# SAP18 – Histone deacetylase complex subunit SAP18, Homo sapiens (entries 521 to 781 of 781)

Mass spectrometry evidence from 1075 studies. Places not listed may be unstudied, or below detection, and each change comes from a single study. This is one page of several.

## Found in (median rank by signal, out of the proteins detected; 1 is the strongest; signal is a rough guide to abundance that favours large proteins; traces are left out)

ventricular zone — rank 1500 of 2600 (1 study)
HPDE cells — rank 1500 of 2500 (1 study)
CFPAC-1 cells — rank 1400 of 2200 (2 studies, 1300 to 1500)
epidermis — rank 1600 of 2600 (1 study)
mammary xenograft tumor (Homo sapiens with Mus musculus) — rank 2700 of 8100 (1 study)
A673 cells — rank 2300 of 5900 (2 studies, 1900 to 2800)
cardiac fibroblasts — rank 1900 of 3900 (1 study)
HepAD38 cells — rank 2000 of 4400 (1 study)
bone marrow mesenchymal stem cells — rank 2300 of 5500 (2 studies, 1600 to 2900)
ALL-SIL cells — rank 1700 of 3300 (1 study)
P12-ICHIKAWA cells — rank 1800 of 3300 (1 study)
fibroblasts (Homo sapiens with Human betaherpesvirus 5) — rank 2500 of 6900 (1 study)
cortical plate — rank 1600 of 2600 (1 study)
MOLT-16 cells — rank 1800 of 3400 (1 study)
SNU-423 cells — rank 2500 of 6600 (1 study)
intestinal epithelial cell monolayers — rank 2300 of 5500 (1 study)
skin fibroblasts — rank 2100 of 4500 (5 studies, 950 to 2600)
HGEK-16 gingival keratinocytes — rank 1700 of 3100 (1 study)
iPSC-derived cardiomyocyte differentiation culture — rank 2100 of 4400 (1 study)
differentiated neural progenitor cells — rank 2400 of 5900 (1 study)
bone marrow mesenchymal stromal cells — rank 2400 of 5800 (1 study)
PeTa cells — rank 1900 of 3700 (1 study)
KGN cells — rank 2000 of 4100 (3 studies, 540 to 2100)
MRC-5 cells (Homo sapiens with Simian adenovirus Y25 with Severe acute respiratory syndrome coronavirus 2) — rank 2400 of 5900 (1 study)
HMEC-1 cells — rank 1800 of 3300 (1 study)
MRC-5 cells — rank 2200 of 4700 (2 studies, 1600 to 2700)
iPSC-derived retinal pigment epithelium — rank 2700 of 7600 (1 study)
451Lu cells — rank 2000 of 4000 (1 study)
kidney cortex — rank 2500 of 6200 (1 study)
cancer-associated fibroblasts — rank 2600 of 6700 (2 studies, 2000 to 3200)
EGI-1 cells — rank 2400 of 5800 (1 study)
pancreatic stellate cells — rank 2100 of 4200 (1 study)
GSC456 glioblastoma stem cells — rank 2700 of 7000 (1 study)
coronary artery smooth muscle cells — rank 2000 of 3800 (1 study)
breast — rank 2600 of 6600 (2 studies, 1300 to 3900)
bronchoalveolar lavage fluid — rank 2200 of 4600 (1 study)
WaGa cells (Homo sapiens with Merkel cell polyomavirus) — rank 2100 of 4200 (1 study)
HFFF-TERT fibroblasts (Homo sapiens with Human betaherpesvirus 5) — rank 2700 of 7000 (2 studies, 1900 to 3500)
NT2-D1 cells — rank 2200 of 4800 (1 study)
HPAC cells — rank 1600 of 2400 (3 studies, 1200 to 1700)
BT40 cells — rank 2200 of 4600 (1 study)
NCI-H1650 cells — rank 1900 of 3300 (1 study)
KARPAS-45 cells — rank 1900 of 3400 (1 study)
NCI-H1975 cells — rank 1800 of 3000 (1 study)
anterior lens capsule — rank 2400 of 5500 (1 study)
conventional CD4+ T cells — rank 1800 of 3000 (1 study)
gingival fibroblasts (Homo sapiens with Human alphaherpesvirus 1) — rank 2400 of 5200 (1 study)
esophageal epithelium — rank 1600 of 2500 (1 study)
DKFZ-BT66 cells — rank 2500 of 5700 (1 study)
carotid atherosclerotic plaque — rank 2200 of 4400 (1 study)
ascending colon — rank 1600 of 2300 (1 study)
glioblastoma stem cells — rank 1800 of 2900 (2 studies, 1500 to 2100)
activated CD4+ T cells — rank 1900 of 3400 (1 study)
SW1990 cells — rank 2800 of 7000 (1 study)
Caki-1 cells — rank 1700 of 2800 (2 studies, 1500 to 2000)
myoblasts — rank 1900 of 3400 (1 study)
keratinocytes — rank 2100 of 4200 (5 studies, 1800 to 2700)
iPSC-derived microglia — rank 2700 of 6700 (2 studies, 2300 to 3200)
A549 cells (Homo sapiens with Influenza B virus) — rank 2400 of 5300 (1 study)
myoblasts (Homo sapiens with Zika virus) — rank 1900 of 3300 (1 study)
Caki-2 cells — rank 1900 of 3300 (1 study)
interventricular septum — rank 2500 of 5400 (1 study)
skin — rank 2400 of 5000 (2 studies, 2000 to 2700)
PEER cells — rank 1900 of 3400 (1 study)
monocytes (Homo sapiens with Zika virus) — rank 1800 of 2800 (1 study)
colon goblet cells — rank 2800 of 6800 (1 study)
fibroblasts — rank 2900 of 7300 (3 studies, 1100 to 3300)
intracellular in epithelial cells (Pseudomonas aeruginosa with Homo sapiens) — rank 2200 of 4200 (1 study)
neural stem cells — rank 3100 of 8400 (2 studies, 1900 to 4300)
entorhinal cortex — rank 2400 of 4800 (1 study)
high-grade glioma — rank 2300 of 4600 (1 study)
fibroblasts (Homo sapiens with Murine respirovirus) — rank 3000 of 7300 (1 study)
synovial fibroblasts — rank 2700 of 6000 (1 study)
meibomian gland carcinoma cells — rank 2100 of 3800 (1 study)
ERα-CALUX cells — rank 2400 of 4700 (1 study)
kidney tubulointerstitium — rank 2900 of 6800 (1 study)
OCI-Ly1 cells — rank 3100 of 7900 (1 study)
mitral valve — rank 1900 of 3000 (1 study)
CD4+CCR6+ T cells — rank 2500 of 5000 (1 study)
sperm — rank 2800 of 6300 (2 studies, 2300 to 3400)
A549 cells (Homo sapiens with Simian adenovirus Y25 with Severe acute respiratory syndrome coronavirus 2) — rank 2800 of 6400 (1 study)
HFF-1 cells (Homo sapiens with Human betaherpesvirus 5) — rank 2500 of 5100 (1 study)
perirhinal cortex — rank 2500 of 4900 (1 study)
synovial membrane — rank 3000 of 7000 (1 study)
adipose-derived stem cells — rank 2000 of 3100 (1 study)
MCF7-TR cells — rank 2000 of 3100 (1 study)
ACHN cells — rank 2100 of 3400 (1 study)
hepatocyte spheroids — rank 2200 of 3700 (1 study)
pleura — rank 2700 of 5500 (1 study)
HGEK-16 gingival keratinocytes (Homo sapiens with Aggregatibacter aphrophilus with Aggregatibacter actinomycetemcomitans) — rank 2100 of 3300 (1 study)
liver — rank 2600 of 5000 (12 studies, middle half 1800 to 2900)
low-density neutrophils — rank 2100 of 3200 (1 study)
IMR-32 cells — rank 2100 of 3200 (1 study)
cerebral cortex — rank 2800 of 5600 (3 studies, 2300 to 2900)
HFF-1 cells — rank 2700 of 5400 (3 studies, 2000 to 2900)
MCF7 and T47D cells — rank 3200 of 7400 (1 study)
SK-MEL-239 cells — rank 2600 of 4700 (1 study)
stem cell-derived cardiomyocyte aggregates — rank 2400 of 4000 (1 study)
colon mucosa — rank 2300 of 3600 (2 studies, 1900 to 2600)
cholangiocytes — rank 3300 of 7500 (1 study)
spleen — rank 2200 of 3200 (1 study)
bone marrow mesenchymal progenitor cells — rank 2200 of 3500 (1 study)
bronchial epithelial cells (Homo sapiens with Severe acute respiratory syndrome coronavirus 2) — rank 2800 of 5400 (1 study)
bronchial epithelial cells — rank 2600 of 4600 (2 studies, 2300 to 2900)
granulosa cells — rank 2400 of 4000 (2 studies, 2000 to 2900)
PNT1A cells — rank 2800 of 5300 (1 study)
induced regulatory T cells — rank 2300 of 3500 (1 study)
bronchial epithelial cells (Homo sapiens with Severe acute respiratory syndrome-related coronavirus) — rank 2900 of 5400 (1 study)
osteoblasts — rank 3300 of 7100 (1 study)
DKFZ-BT40 cells — rank 3000 of 5600 (1 study)
organotypic epidermis — rank 3200 of 6700 (1 study)
HUVEC-CS cells — rank 3000 of 5900 (1 study)
Tig120 fibroblasts — rank 2300 of 3500 (1 study)
hippocampus — rank 2900 of 5000 (2 studies, 2700 to 3000)
mesangial cells — rank 3400 of 6800 (1 study)
dentate gyrus — rank 2900 of 4900 (1 study)
monocyte-derived mature dendritic cells (Homo sapiens with Human alphaherpesvirus 2) — rank 2500 of 3800 (1 study)
GAMG cells — rank 3400 of 7000 (2 studies, 3300 to 3600)
MKL-1 cells (Homo sapiens with Merkel cell polyomavirus) — rank 2600 of 3900 (1 study)
myocardium — rank 3200 of 6000 (1 study)
MUTZ-3 cells — rank 2700 of 4200 (1 study)
urinary bladder — rank 2800 of 4600 (1 study)
monocyte-derived mature dendritic cells — rank 2600 of 3800 (1 study)
placenta barrier model — rank 3600 of 7000 (1 study)
liver sinusoidal endothelial cells — rank 3500 of 6800 (1 study)
left ventricle — rank 3500 of 6700 (2 studies, 3200 to 3800)
hippocampal graft (Homo sapiens with Mus musculus) — rank 3700 of 7600 (1 study)
CA1 region of hippocampus — rank 3100 of 5300 (1 study)
pancreatic stroma — rank 3200 of 5300 (1 study)
lung microvascular endothelial cells — rank 3000 of 4600 (1 study)
right atrium — rank 3400 of 5200 (1 study)
hepatic stellate cells — rank 3800 of 6400 (1 study)
adrenal gland — rank 4000 of 6900 (2 studies, 3300 to 4700)
white matter — rank 4700 of 6900 (1 study)

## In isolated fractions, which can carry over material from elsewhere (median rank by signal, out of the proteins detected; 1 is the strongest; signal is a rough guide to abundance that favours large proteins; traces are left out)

foreskin fibroblasts, nucleus — rank 150 of 4500 (1 study)
U2OS cells, chromatin — rank 220 of 3600 (2 studies, 200 to 240)
HAP1 cells, nucleus — rank 180 of 2400 (1 study)
HEK293 cells, Sarkosyl-soluble fraction — rank 230 of 3300 (1 study)
HL-60 cells, nucleus — rank 180 of 1900 (1 study)
U2OS cells, microtubule-enriched residue — rank 260 of 2800 (1 study)
HEK293T cells, microsomes — rank 380 of 5600 (1 study)
HEK293 cells, polysome fractions 11-20 — rank 250 of 2300 (1 study)
coronary artery endothelial cells, nucleus — rank 180 of 1200 (1 study)
IMR-90 cells, insoluble fraction — rank 480 of 7300 (1 study)
iPSC-derived cardiac fibroblast matrix, decellularized extracellular matrix — rank 430 of 5700 (1 study)
REH cells, nucleus — rank 230 of 1400 (1 study)
HEK293 cells, polysome fractions 9-10 — rank 340 of 2900 (1 study)
SU-DHL-5 cells, chromatin — rank 370 of 3400 (1 study)
HEK293 cells, nucleoplasm — rank 410 of 3700 (2 studies, 320 to 510)
MDA-MB-231 cells, nucleus — rank 510 of 4600 (1 study)
pancreatic cancer cell lines, nucleus — rank 410 of 2800 (1 study)
KBM-7 cells, chromatin — rank 440 of 3200 (1 study)
U2OS cells, nucleus — rank 380 of 2300 (2 studies, 350 to 410)
HEK293F cells, nucleus — rank 600 of 5100 (1 study)
Huh7 cells, nucleus — rank 690 of 4200 (1 study)
Jurkat cells, nucleus — rank 470 of 1900 (1 study)
kidney organoids, extracellular matrix — rank 650 of 3500 (1 study)
BLaER1 cells, chromatin — rank 770 of 4800 (1 study)
KE-37 cells, centrosomes — rank 670 of 3000 (1 study)
HEK293F cells, sucrose cushion pellet — rank 590 of 2000 (1 study)
HD-MB03 cells, nucleus — rank 610 of 2200 (1 study)
NGP cells, plasma membrane — rank 1000 of 5500 (1 study)
engineered vascular tissue, ECM-enriched extract (guanidine) — rank 1200 of 7800 (1 study)
HCT116 cells, nucleus — rank 850 of 3500 (3 studies, 420 to 880)
RPE1 cells, chromatin — rank 1000 of 4600 (1 study)
naive pluripotent stem cells, chromatin — rank 1100 of 5600 (1 study)
brain microvascular endothelial cells, extracellular vesicles — rank 860 of 2900 (1 study)
iPSC-derived cortical neurons, insoluble fraction — rank 930 of 3200 (1 study)
AMO-1 cells, cell surface — rank 990 of 3400 (1 study)
H1299 cells, nuclear inclusions — rank 980 of 3300 (1 study)
HEK293 cells, chromatin — rank 1100 of 4500 (1 study)
K562 cells, NP-40-soluble fraction — rank 1300 of 5400 (1 study)
K562 cells, lysosomal insoluble fraction — rank 1100 of 3600 (1 study)
fibroblasts, nucleus (Homo sapiens with Murine respirovirus) — rank 1400 of 6600 (1 study)
fibroblasts, nucleus — rank 1500 of 6600 (1 study)
glioblastoma cells, mitochondria-associated membranes — rank 1600 of 7500 (1 study)
cerebral cortex, microvessels — rank 1500 of 6100 (1 study)
HBEC34-KT cells, culture medium — rank 1500 of 5000 (1 study)
engineered vascular tissue, soluble extract — rank 2100 of 8100 (1 study)

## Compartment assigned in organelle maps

nucleus — U2OS cells, NCI-H1975 cells, NCI-H2009 cells, HEK293 cells, SGBS preadipocytes, THP-1 cells, iNeurons, HCT116 cells, CFBE41o- cells
nucleus, including nucleolus — HCC827 cells, MCF7 cells, NCI-H322 cells, U251 cells

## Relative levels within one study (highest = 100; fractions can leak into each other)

bone cancer cell lines 100, haematopoietic and lymphoid cancer cell lines 88, autonomic ganglia cancer cell lines 81, urinary tract cancer cells 78, down to thyroid cancer cells 32
KOPN-8 cells cell surface 100, BV-173 cells cell surface 100, BEL-1 cells cell surface 90, SUP-B15 cells cell surface 70, down to EBV B lymphoblastoid cells cell surface 26
SET-2 cells 100, EOL-1 cells 78, RS4;11 cells 72, HEL92.1.7 cells 68, down to Kasumi-1 cells 39
induced pluripotent stem cells 100, iPSC-derived endothelial cells 31, HUVEC 23
stromal vascular fraction 100, white adipose tissue 36
HepG2 cells 100, HuH-1 cells 77, PH5CH hepatocytes 74, Huh7 cells 70, down to SNU-387 cells 46
Panc 10.05 cells 100, HPAC cells 100, AsPC-1 cells 70, MIA PaCa-2 cells 55, down to SW1990 cells 43
HepG2 cells 100, PH5CH-LTm cells 93, PH5CM-LTb1 cells 86, HuH-1 cells 77, down to SNU-387 cells 45
fractions of neural stem cells: nucleus 100, whole 12, cytosol 11
fractions of HEK293T cells: microsomes 100, whole 83, REEP5-positive ER membrane vesicles 45

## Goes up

primary human brain astrocytes cultured from healthy cortical tissue; SARS-CoV-2 infection vs mock: 1.4× (n=3)
primary human brain astrocytes cultured from healthy cortical tissue; HIV-1 and SARS-CoV-2 co-infection vs mock: 1.6× (n=3)
purified blood neutrophil granulocytes from humans; chronic granulomatous disease vs healthy: 1.5× (n=5)
surgically resected breast tissue from patients with triple-negative breast cancer; triple-negative breast tumor vs matched adjacent non-tumor tissue: 1.7× (n=9)
human HFF-1 foreskin fibroblasts; HCMV infection (48 h) vs mock, in wild-type cells: 2× (n=4)
human Huh7 hepatoma cells; MERS-CoV infection (24 h) vs mock: 1.5× (n=3)
human induced pluripotent stem cells 201B7 vs human dermal fibroblasts HDF1388 in culture; iPSC 201B7 vs parental dermal fibroblasts: 2.6× (n=3)
small extracellular vesicles from the supernatant of human iPSC-derived astrocytes; JC polyomavirus infection (day 21) vs mock infection: quantified only in JCPyV D21 (n=4)
small extracellular vesicles from the supernatant of human iPSC-derived astrocytes; JC polyomavirus infection (day 28) vs mock infection: quantified only in JCPyV D28 (n=4)
human Ff-I01 iPSCs differentiated into hepatocyte-like cells in 2D culture; day 4 of differentiation vs day 0 iPSCs: 1.4× (n=2)
human Ff-I01 iPSCs differentiated into hepatocyte-like cells in 2D culture; day 7 of differentiation vs day 0 iPSCs: 2.6× (n=3)
human Ff-I01 iPSCs differentiated into hepatocyte-like cells in 2D culture; day 9 of differentiation vs day 0 iPSCs: 1.9× (n=3)
human Ff-I01 iPSCs differentiated into hepatocyte-like cells in 2D culture; day 11 of differentiation vs day 0 iPSCs: 1.8× (n=3); this study has 2 more such comparisons
early-stage non-small cell lung cancer tumours; large cell neuroendocrine carcinoma vs adenocarcinoma: 1.4× (n=10)
extracellular vesicles secreted by human MOLM-14 acute myeloid leukemia cells; 100 nM crenolanib vs DMSO control: 1.5× (n=3)
extracellular vesicles secreted by human MOLM-14 acute myeloid leukemia cells; 10 nM crenolanib plus 50 nM HPI-1 vs DMSO control: 1.4× (n=3)
formalin-fixed paraffin-embedded pancreas tissue from people; pancreatoblastoma vs normal: 2× (n=9)
human SW620 colorectal cancer cells; oxaliplatin vs untreated, both with scramble siRNA: 6× (n=3)
human SW620 colorectal cancer cells; oxaliplatin vs untreated, both with OGT knockdown: 3.6× (n=3)
human THP-1 cells; Semliki Forest virus infection vs mock: 1.7× (n=4)
human U-2 OS osteosarcoma cells; IFN-γ (24 h) vs untreated control at 24 h: 3.3× (n=3)

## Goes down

human 22Rv1 prostate cancer cells vs human RWPE-1 benign prostate epithelial cells; 22Rv1 prostate cancer cells vs benign RWPE-1 cells, both in MEM: 1.7× (n=3)
human A375 melanoma cells; A922500 (DGAT1 inhibitor, 72 h) vs untreated: 1.7× (n=3)
human Calu-3 cells; SARS-CoV-2 infection (24 h) vs mock: 1.3× (n=3)
human HCT116 colorectal cancer cells; CSC-enriched spheroids in serum-free 3D culture vs adherent parental cells in serum-containing medium: 4.8× (n=3)
human HT-29 colorectal adenocarcinoma cells; 25 µM mitragynine (24 h) vs DMSO vehicle: 1.6× (n=5)
human hTERT RPE-1 retinal pigment epithelial cells; ionizing radiation-induced senescence vs proliferating cells: 1.9× (n=4)
human hiPSC-derived Ngn2-induced neurons vs human hiPSCs; Ngn2-induced neurons (18 days) vs hiPSCs: 2.4× (n=2)
H9 human embryonic stem cells differentiating into induced neurons by NGN2 induction; day 2 vs day 0 of neuronal differentiation: 1.3× (n=2)
human iPSC-derived NGN2-induced glial-free excitatory neurons (igNeurons) differentiated from iPSCs; 9 days of differentiation vs undifferentiated iPSCs: 6.3× (n=3)
human iPSC-derived cardiomyocytes; day 60 vs day 5 of maturation, wild type: 3.5× (n=3)
human iPSC-derived cardiomyocytes; day 60 vs day 5 of maturation, cTnC D65A mutant: 2.5× (n=3)
human iPSC-derived endothelial cells vs human induced pluripotent stem cells; iPSC-derived endothelial cells (day 21) vs undifferentiated iPSCs: 2.5× (n=3)
human induced pluripotent stem cells differentiated into keratinocytes in culture; day 17 of differentiation vs day 0: 1.5× (n=5)
human KOLF2.1J iPSCs differentiated into neurons in culture; day 14 of neuronal differentiation vs undifferentiated iPSCs: 1.8× (n=5)
NP-40-soluble proteins of human K562 cells; heat shock (0 h recovery) vs mock shock: 1.5× (n=3)
NP-40-soluble proteins of human K562 cells; heat shock (1 h recovery) vs mock shock: 1.4× (n=3)
NP-40-soluble proteins of human K562 cells; heat shock (2 h recovery) vs mock shock: 1.5× (n=3)
NP-40-soluble proteins of human K562 cells; heat shock (3 h recovery) vs mock shock: 1.5× (n=3)
lysosomes isolated by Lyso-IP from human K562 CRISPRi cells (total lysosomal extract); MYLIP knockdown vs non-targeting control: 1.4× (n=3)
lysosomes isolated by Lyso-IP from human K562 CRISPRi cells (total lysosomal extract); ATP6V1E1 knockdown vs non-targeting control: 2.2× (n=3)
fresh-frozen tumour tissue from patients with liver or bile duct cancers; hepatocellular carcinoma vs intrahepatic cholangiocarcinoma on normal liver: 2× (n=6)
human LNCaP prostate cancer cells vs human RWPE-1 benign prostate epithelial cells; LNCaP prostate cancer cells vs benign RWPE-1 cells, both in MEM: 2.2× (n=3)
human MDA-MB-231 breast cancer cells; palbociclib (7 days) vs DMSO, in serum-containing medium: 1.7× (n=2)
human MDA-MB-231 breast cancer cells; palbociclib (7 days) vs DMSO, serum-free medium for the last 24 h: 1.5× (n=3)
human PC3 prostate cancer cells vs human RWPE-1 benign prostate epithelial cells; PC3 prostate cancer cells vs benign RWPE-1 cells, both in MEM: 2.6× (n=3)
human ReNcell neural stem cells differentiated into neurons; day 8 vs day 0 of neuronal induction, 2D culture: 1.5× (n=2)
human ReNcell neural stem cells differentiated into neurons; day 18 vs day 0 of neuronal induction, 2D culture: 1.4× (n=2)
human ReNcell neural stem cells differentiated into neurons; day 18 vs day 0 of neuronal induction, 3D culture: 1.3× (n=2)
human RPE1 cells arrested in G1 with palbociclib; palbociclib 6 days vs 2 days: 1.4× (n=3)
human RPE1 cells arrested in G1 with palbociclib; enlarged cells vs contact-inhibited cells, both in palbociclib for 6 days: 1.3× (n=3)
human SUM159 breast cancer cells; MZ1-resistant vs parental: 5.8× (n=4)
culture supernatant of human THP-1 cells; TNF plus cycloheximide (24 h) vs before treatment: 2.2× (n=4)
human WERI-RB1 retinoblastoma cells; etoposide-resistant WERI-ETOR vs parental WERI-RB1: 1.5× (n=5)
human WI-38 fibroblast cells; aging vs control: 2×

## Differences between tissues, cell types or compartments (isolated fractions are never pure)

Homo sapiens; embryonal carcinoma cells vs foreskin fibroblasts: 1.7× higher (n=3)
Homo sapiens; primary adipocytes vs stromal vascular fraction: 5.4× lower (n=7)
Homo sapiens CD4+ T cells; nucleus vs cytosol, resting cells: 8.9× higher (n=3)
cortical brain tissue of healthy adult humans; isolated cerebral vessels vs bulk cortical tissue: 3.5× higher (n=4)
Homo sapiens cultured cells; nucleus vs cytoplasm in mock-infected cells: 27× higher (n=4)
Homo sapiens; embryonic stem cells vs foreskin fibroblasts: 2× higher (n=3)
Homo sapiens; foreskin fibroblasts vs H9 embryonic stem cells: 1.5× lower (n=3)
Homo sapiens; foreskin fibroblasts vs HS980 embryonic stem cells: 1.4× lower (n=3)
Homo sapiens foreskin fibroblasts; nuclear vs cytoplasmic fraction, mock-infected: 68× higher (n=3)
Homo sapiens HEK293F cells; nuclear fraction vs cytoplasmic fraction: 25× higher (n=4)
Homo sapiens; HUVECs vs iPSCs: 3.7× lower (n=3)
human neural stem cells; nucleus vs whole cell input: 7.4× higher (n=4)
human neural stem cells; nucleus vs cytosol: 8.7× higher (n=4)
Homo sapiens; PC3 vs 22RV1 cells, both vehicle controls in full medium: 2.5× lower (n=2)
Homo sapiens; whole adipose tissue vs stromal vascular fraction: 2.6× lower (n=7)